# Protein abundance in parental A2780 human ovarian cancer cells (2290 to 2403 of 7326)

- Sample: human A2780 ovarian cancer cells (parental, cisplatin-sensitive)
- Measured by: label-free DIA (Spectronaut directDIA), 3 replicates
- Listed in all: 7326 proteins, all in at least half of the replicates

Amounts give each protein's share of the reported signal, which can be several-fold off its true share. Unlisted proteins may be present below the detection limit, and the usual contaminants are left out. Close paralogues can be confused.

{"Rank": 2290, "Gene": "SCLY", "Protein id": "Q96I15", "Protein": "Selenocysteine lyase", "Amount (ppm)": 67}
{"Rank": 2291, "Gene": "SLC25A10", "Protein id": "Q9UBX3", "Protein": "Mitochondrial dicarboxylate carrier", "Amount (ppm)": 67}
{"Rank": 2292, "Gene": "MAPKAPK2", "Protein id": "P49137", "Protein": "MAP kinase-activated protein kinase 2", "Amount (ppm)": 67}
{"Rank": 2293, "Gene": "DHFR", "Protein id": "P00374", "Protein": "Dihydrofolate reductase", "Amount (ppm)": 67}
{"Rank": 2294, "Gene": "MRPS26", "Protein id": "Q9BYN8", "Protein": "Small ribosomal subunit protein mS26", "Amount (ppm)": 67}
{"Rank": 2295, "Gene": "FAHD1", "Protein id": "Q6P587", "Protein": "Oxaloacetate tautomerase FAHD1, mitochondrial", "Amount (ppm)": 67}
{"Rank": 2296, "Gene": "NDUFB1", "Protein id": "O75438", "Protein": "NADH dehydrogenase [ubiquinone] 1 beta subcomplex subunit 1", "Amount (ppm)": 67}
{"Rank": 2297, "Gene": "VPS53", "Protein id": "Q5VIR6", "Protein": "Vacuolar protein sorting-associated protein 53 homolog", "Amount (ppm)": 67}
{"Rank": 2298, "Gene": "COL6A3", "Protein id": "P12111", "Protein": "Collagen alpha-3(VI) chain", "Amount (ppm)": 67}
{"Rank": 2299, "Gene": "CRMP1", "Protein id": "Q14194", "Protein": "Dihydropyrimidinase-related protein 1", "Amount (ppm)": 67}
{"Rank": 2300, "Gene": "ZNF318", "Protein id": "Q5VUA4", "Protein": "Zinc finger protein 318", "Amount (ppm)": 67}
{"Rank": 2301, "Gene": "WDR33", "Protein id": "Q9C0J8", "Protein": "pre-mRNA 3' end processing protein WDR33", "Amount (ppm)": 67}
{"Rank": 2302, "Gene": "DPCD", "Protein id": "Q9BVM2", "Protein": "Protein DPCD", "Amount (ppm)": 67}
{"Rank": 2303, "Gene": "ABHD10", "Protein id": "Q9NUJ1", "Protein": "Palmitoyl-protein thioesterase ABHD10, mitochondrial", "Amount (ppm)": 67}
{"Rank": 2304, "Gene": "TTPAL", "Protein id": "Q9BTX7", "Protein": "Alpha-tocopherol transfer protein-like", "Amount (ppm)": 67}
{"Rank": 2305, "Gene": "DCTN1", "Protein id": "Q14203", "Protein": "Dynactin subunit 1", "Amount (ppm)": 67}
{"Rank": 2306, "Gene": "WDR4", "Protein id": "P57081", "Protein": "tRNA (guanine-N(7)-)-methyltransferase non-catalytic subunit WDR4", "Amount (ppm)": 67}
{"Rank": 2307, "Gene": "PGRMC1", "Protein id": "O00264", "Protein": "Membrane-associated progesterone receptor component 1", "Amount (ppm)": 67}
{"Rank": 2308, "Gene": "GTF2F1", "Protein id": "P35269", "Protein": "General transcription factor IIF subunit 1", "Amount (ppm)": 66}
{"Rank": 2309, "Gene": "HNRNPLL", "Protein id": "Q8WVV9", "Protein": "Heterogeneous nuclear ribonucleoprotein L-like", "Amount (ppm)": 66}
{"Rank": 2310, "Gene": "UBAP2", "Protein id": "Q5T6F2", "Protein": "Ubiquitin-associated protein 2", "Amount (ppm)": 66}
{"Rank": 2311, "Gene": "LAMTOR1", "Protein id": "Q6IAA8", "Protein": "Ragulator complex protein LAMTOR1", "Amount (ppm)": 66}
{"Rank": 2312, "Gene": "DBT", "Protein id": "P11182", "Protein": "Lipoamide acyltransferase component of branched-chain alpha-keto acid dehydrogenase complex, mitochondrial", "Amount (ppm)": 66}
{"Rank": 2313, "Gene": "USP47", "Protein id": "Q96K76", "Protein": "Ubiquitin carboxyl-terminal hydrolase 47", "Amount (ppm)": 66}
{"Rank": 2314, "Gene": "IKBIP", "Protein id": "Q70UQ0", "Protein": "Inhibitor of nuclear factor kappa-B kinase-interacting protein", "Amount (ppm)": 66}
{"Rank": 2315, "Gene": "ZC3H11A", "Protein id": "O75152", "Protein": "Zinc finger CCCH domain-containing protein 11A", "Amount (ppm)": 66}
{"Rank": 2316, "Gene": "CDC16", "Protein id": "Q13042", "Protein": "Cell division cycle protein 16 homolog", "Amount (ppm)": 66}
{"Rank": 2317, "Gene": "CCNK", "Protein id": "O75909", "Protein": "Cyclin-K", "Amount (ppm)": 66}
{"Rank": 2318, "Gene": "ORC5", "Protein id": "O43913", "Protein": "Origin recognition complex subunit 5", "Amount (ppm)": 66}
{"Rank": 2319, "Gene": "TIMM50", "Protein id": "Q3ZCQ8", "Protein": "Mitochondrial import inner membrane translocase subunit TIM50", "Amount (ppm)": 66}
{"Rank": 2320, "Gene": "MRPS15", "Protein id": "P82914", "Protein": "Small ribosomal subunit protein uS15m", "Amount (ppm)": 66}
{"Rank": 2321, "Gene": "ZC3H18", "Protein id": "Q86VM9", "Protein": "Zinc finger CCCH domain-containing protein 18", "Amount (ppm)": 66}
{"Rank": 2322, "Gene": "SNTB2", "Protein id": "Q13425", "Protein": "Beta-2-syntrophin", "Amount (ppm)": 66}
{"Rank": 2323, "Gene": "TAGLN3", "Protein id": "Q9UI15", "Protein": "Transgelin-3", "Amount (ppm)": 66}
{"Rank": 2324, "Gene": "NDUFC2", "Protein id": "O95298", "Protein": "NADH dehydrogenase [ubiquinone] 1 subunit C2", "Amount (ppm)": 65}
{"Rank": 2325, "Gene": "DROSHA", "Protein id": "Q9NRR4", "Protein": "Ribonuclease 3", "Amount (ppm)": 65}
{"Rank": 2326, "Gene": "PLS1", "Protein id": "Q14651", "Protein": "Plastin-1", "Amount (ppm)": 65}
{"Rank": 2327, "Gene": "ALDH6A1", "Protein id": "Q02252", "Protein": "Methylmalonate-semialdehyde/malonate-semialdehyde dehydrogenase [acylating], mitochondrial", "Amount (ppm)": 65}
{"Rank": 2328, "Gene": "ACO1", "Protein id": "P21399", "Protein": "Cytoplasmic aconitate hydratase", "Amount (ppm)": 65}
{"Rank": 2329, "Gene": "RNF20", "Protein id": "Q5VTR2", "Protein": "E3 ubiquitin-protein ligase BRE1A", "Amount (ppm)": 65}
{"Rank": 2330, "Gene": "ISCU", "Protein id": "Q9H1K1", "Protein": "Iron-sulfur cluster assembly enzyme ISCU", "Amount (ppm)": 65}
{"Rank": 2331, "Gene": "DNAJC13", "Protein id": "O75165", "Protein": "DnaJ homolog subfamily C member 13", "Amount (ppm)": 65}
{"Rank": 2332, "Gene": "POU2F1", "Protein id": "P14859", "Protein": "POU domain, class 2, transcription factor 1", "Amount (ppm)": 65}
{"Rank": 2333, "Gene": "AGPS", "Protein id": "O00116", "Protein": "Alkyldihydroxyacetonephosphate synthase, peroxisomal", "Amount (ppm)": 65}
{"Rank": 2334, "Gene": "NUP188", "Protein id": "Q5SRE5", "Protein": "Nucleoporin NUP188", "Amount (ppm)": 65}
{"Rank": 2335, "Gene": "CWF19L1", "Protein id": "Q69YN2", "Protein": "CWF19-like protein 1", "Amount (ppm)": 65}
{"Rank": 2336, "Gene": "SACM1L", "Protein id": "Q9NTJ5", "Protein": "Phosphatidylinositol-3-phosphatase SAC1", "Amount (ppm)": 65}
{"Rank": 2337, "Gene": "PIR", "Protein id": "O00625", "Protein": "Pirin", "Amount (ppm)": 65}
{"Rank": 2338, "Gene": "NDUFS6", "Protein id": "O75380", "Protein": "NADH dehydrogenase [ubiquinone] iron-sulfur protein 6, mitochondrial", "Amount (ppm)": 65}
{"Rank": 2339, "Gene": "MKI67", "Protein id": "P46013", "Protein": "Proliferation marker protein Ki-67", "Amount (ppm)": 65}
{"Rank": 2340, "Gene": "NAA35", "Protein id": "Q5VZE5", "Protein": "N-alpha-acetyltransferase 35, NatC auxiliary subunit", "Amount (ppm)": 65}
{"Rank": 2341, "Gene": "TOMM5", "Protein id": "Q8N4H5", "Protein": "Mitochondrial import receptor subunit TOM5 homolog", "Amount (ppm)": 65}
{"Rank": 2342, "Gene": "ISOC2", "Protein id": "Q96AB3", "Protein": "Isochorismatase domain-containing protein 2", "Amount (ppm)": 65}
{"Rank": 2343, "Gene": "ZNF516", "Protein id": "Q92618", "Protein": "Zinc finger protein 516", "Amount (ppm)": 65}
{"Rank": 2344, "Gene": "SYAP1", "Protein id": "Q96A49", "Protein": "Synapse-associated protein 1", "Amount (ppm)": 65}
{"Rank": 2345, "Gene": "PPP1R9B", "Protein id": "Q96SB3", "Protein": "Neurabin-2", "Amount (ppm)": 65}
{"Rank": 2346, "Gene": "NUP58", "Protein id": "Q9BVL2", "Protein": "Nucleoporin p58/p45", "Amount (ppm)": 65}
{"Rank": 2347, "Gene": "TFCP2", "Protein id": "Q12800", "Protein": "Alpha-globin transcription factor CP2", "Amount (ppm)": 65}
{"Rank": 2348, "Gene": "ABCF3", "Protein id": "Q9NUQ8", "Protein": "ATP-binding cassette sub-family F member 3", "Amount (ppm)": 65}
{"Rank": 2349, "Gene": "TTC21A", "Protein id": "Q8NDW8", "Protein": "Tetratricopeptide repeat protein 21A", "Amount (ppm)": 65}
{"Rank": 2350, "Gene": "USP24", "Protein id": "Q9UPU5", "Protein": "Ubiquitin carboxyl-terminal hydrolase 24", "Amount (ppm)": 65}
{"Rank": 2351, "Gene": "STXBP3", "Protein id": "O00186", "Protein": "Syntaxin-binding protein 3", "Amount (ppm)": 64}
{"Rank": 2352, "Gene": "SEC24D", "Protein id": "O94855", "Protein": "Protein transport protein Sec24D", "Amount (ppm)": 64}
{"Rank": 2353, "Gene": "XPO7", "Protein id": "Q9UIA9", "Protein": "Exportin-7", "Amount (ppm)": 64}
{"Rank": 2354, "Gene": "UBR7", "Protein id": "Q8N806", "Protein": "Putative E3 ubiquitin-protein ligase UBR7", "Amount (ppm)": 64}
{"Rank": 2355, "Gene": "DENR", "Protein id": "O43583", "Protein": "Density-regulated protein", "Amount (ppm)": 64}
{"Rank": 2356, "Gene": "CLPP", "Protein id": "Q16740", "Protein": "ATP-dependent Clp protease proteolytic subunit, mitochondrial", "Amount (ppm)": 64}
{"Rank": 2357, "Gene": "INTS5", "Protein id": "Q6P9B9", "Protein": "Integrator complex subunit 5", "Amount (ppm)": 64}
{"Rank": 2358, "Gene": "FAM50A", "Protein id": "Q14320", "Protein": "Protein FAM50A", "Amount (ppm)": 64}
{"Rank": 2359, "Gene": "CTPS2", "Protein id": "Q9NRF8", "Protein": "CTP synthase 2", "Amount (ppm)": 64}
{"Rank": 2360, "Gene": "TMEM109", "Protein id": "Q9BVC6", "Protein": "Voltage-gated monoatomic cation channel TMEM109", "Amount (ppm)": 64}
{"Rank": 2361, "Gene": "UBE3A", "Protein id": "Q05086", "Protein": "Ubiquitin-protein ligase E3A", "Amount (ppm)": 64}
{"Rank": 2362, "Gene": "DNAJC11", "Protein id": "Q9NVH1", "Protein": "DnaJ homolog subfamily C member 11", "Amount (ppm)": 64}
{"Rank": 2363, "Gene": "DCTN3", "Protein id": "O75935", "Protein": "Dynactin subunit 3", "Amount (ppm)": 64}
{"Rank": 2364, "Gene": "MRPL53", "Protein id": "Q96EL3", "Protein": "Large ribosomal subunit protein mL53", "Amount (ppm)": 64}
{"Rank": 2365, "Gene": "CDC34", "Protein id": "P49427", "Protein": "Ubiquitin-conjugating enzyme E2 R1", "Amount (ppm)": 64}
{"Rank": 2366, "Gene": "IMP3", "Protein id": "Q9NV31", "Protein": "U3 small nucleolar ribonucleoprotein protein IMP3", "Amount (ppm)": 64}
{"Rank": 2367, "Gene": "DLX5", "Protein id": "P56178", "Protein": "Homeobox protein DLX-5", "Amount (ppm)": 64}
{"Rank": 2368, "Gene": "SHPK", "Protein id": "Q9UHJ6", "Protein": "Sedoheptulokinase", "Amount (ppm)": 64}
{"Rank": 2369, "Gene": "MRPS35", "Protein id": "P82673", "Protein": "Small ribosomal subunit protein mS35", "Amount (ppm)": 64}
{"Rank": 2370, "Gene": "PEX10", "Protein id": "O60683", "Protein": "Peroxisome biogenesis factor 10", "Amount (ppm)": 64}
{"Rank": 2371, "Gene": "MRPS10", "Protein id": "P82664", "Protein": "Small ribosomal subunit protein uS10m", "Amount (ppm)": 64}
{"Rank": 2372, "Gene": "AGK", "Protein id": "Q53H12", "Protein": "Acylglycerol kinase, mitochondrial", "Amount (ppm)": 64}
{"Rank": 2373, "Gene": "NCAPG", "Protein id": "Q9BPX3", "Protein": "Condensin complex subunit 3", "Amount (ppm)": 64}
{"Rank": 2374, "Gene": "HK2", "Protein id": "P52789", "Protein": "Hexokinase-2", "Amount (ppm)": 64}
{"Rank": 2375, "Gene": "MRPL22", "Protein id": "Q9NWU5", "Protein": "Large ribosomal subunit protein uL22m", "Amount (ppm)": 63}
{"Rank": 2376, "Gene": "PRKCI", "Protein id": "P41743", "Protein": "Protein kinase C iota type", "Amount (ppm)": 63}
{"Rank": 2377, "Gene": "NIFK", "Protein id": "Q9BYG3", "Protein": "MKI67 FHA domain-interacting nucleolar phosphoprotein", "Amount (ppm)": 63}
{"Rank": 2378, "Gene": "SPAG9", "Protein id": "O60271", "Protein": "C-Jun-amino-terminal kinase-interacting protein 4", "Amount (ppm)": 63}
{"Rank": 2379, "Gene": "PPP1R13L", "Protein id": "Q8WUF5", "Protein": "RelA-associated inhibitor", "Amount (ppm)": 63}
{"Rank": 2380, "Gene": "IGBP1", "Protein id": "P78318", "Protein": "Immunoglobulin-binding protein 1", "Amount (ppm)": 63}
{"Rank": 2381, "Gene": "LIN28A", "Protein id": "Q9H9Z2", "Protein": "Protein lin-28 homolog A", "Amount (ppm)": 63}
{"Rank": 2382, "Gene": "OSGEP", "Protein id": "Q9NPF4", "Protein": "tRNA N6-adenosine threonylcarbamoyltransferase", "Amount (ppm)": 63}
{"Rank": 2383, "Gene": "SMYD5", "Protein id": "Q6GMV2", "Protein": "Protein-lysine N-trimethyltransferase SMYD5", "Amount (ppm)": 63}
{"Rank": 2384, "Gene": "WDR26", "Protein id": "Q9H7D7", "Protein": "WD repeat-containing protein 26", "Amount (ppm)": 63}
{"Rank": 2385, "Gene": "RGL2", "Protein id": "O15211", "Protein": "Ral guanine nucleotide dissociation stimulator-like 2", "Amount (ppm)": 63}
{"Rank": 2386, "Gene": "BICD2", "Protein id": "Q8TD16", "Protein": "Protein bicaudal D homolog 2", "Amount (ppm)": 63}
{"Rank": 2387, "Gene": "POLR2K", "Protein id": "P53803", "Protein": "DNA-directed RNA polymerases I, II, and III subunit RPABC4", "Amount (ppm)": 63}
{"Rank": 2388, "Gene": "MYO1E", "Protein id": "Q12965", "Protein": "Unconventional myosin-Ie", "Amount (ppm)": 63}
{"Rank": 2389, "Gene": "UBE2H", "Protein id": "P62256", "Protein": "Ubiquitin-conjugating enzyme E2 H", "Amount (ppm)": 63}
{"Rank": 2390, "Gene": "RBBP9", "Protein id": "O75884", "Protein": "Serine hydrolase RBBP9", "Amount (ppm)": 63}
{"Rank": 2391, "Gene": "MFAP1", "Protein id": "P55081", "Protein": "Microfibrillar-associated protein 1", "Amount (ppm)": 63}
{"Rank": 2392, "Gene": "SDF2L1", "Protein id": "Q9HCN8", "Protein": "Stromal cell-derived factor 2-like protein 1", "Amount (ppm)": 63}
{"Rank": 2393, "Gene": "KLC2", "Protein id": "Q9H0B6", "Protein": "Kinesin light chain 2", "Amount (ppm)": 63}
{"Rank": 2394, "Gene": "TATDN1", "Protein id": "Q6P1N9", "Protein": "Deoxyribonuclease TATDN1", "Amount (ppm)": 63}
{"Rank": 2395, "Gene": "PITHD1", "Protein id": "Q9GZP4", "Protein": "PITH domain-containing protein 1", "Amount (ppm)": 63}
{"Rank": 2396, "Gene": "ARRB1", "Protein id": "P49407", "Protein": "Beta-arrestin-1", "Amount (ppm)": 63}
{"Rank": 2397, "Gene": "MRPS5", "Protein id": "P82675", "Protein": "Small ribosomal subunit protein uS5m", "Amount (ppm)": 63}
{"Rank": 2398, "Gene": "CYP20A1", "Protein id": "Q6UW02", "Protein": "Cytochrome P450 20A1", "Amount (ppm)": 63}
{"Rank": 2399, "Gene": "ARMC6", "Protein id": "Q6NXE6", "Protein": "Armadillo repeat-containing protein 6", "Amount (ppm)": 63}
{"Rank": 2400, "Gene": "LANCL2", "Protein id": "Q9NS86", "Protein": "LanC-like protein 2", "Amount (ppm)": 63}
{"Rank": 2401, "Gene": "SLC2A3", "Protein id": "P11169", "Protein": "Solute carrier family 2, facilitated glucose transporter member 3", "Amount (ppm)": 62}
{"Rank": 2402, "Gene": "MAPK14", "Protein id": "Q16539", "Protein": "Mitogen-activated protein kinase 14", "Amount (ppm)": 62}
{"Rank": 2403, "Gene": "RFWD3", "Protein id": "Q6PCD5", "Protein": "E3 ubiquitin-protein ligase RFWD3", "Amount (ppm)": 62}